WDR37 – WD repeat domain 37, Macaca fascicularis

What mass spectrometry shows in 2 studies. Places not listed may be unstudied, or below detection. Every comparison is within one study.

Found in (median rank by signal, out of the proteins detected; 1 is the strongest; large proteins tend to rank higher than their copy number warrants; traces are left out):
• cerebral cortex: #1100 of 5300 (1 study)
• spinal cord: #2600 of 5200 (1 study)

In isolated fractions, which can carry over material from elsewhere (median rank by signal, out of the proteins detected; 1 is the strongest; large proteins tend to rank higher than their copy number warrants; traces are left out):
• cerebral cortex, synaptosomes: #780 of 7900 (1 study)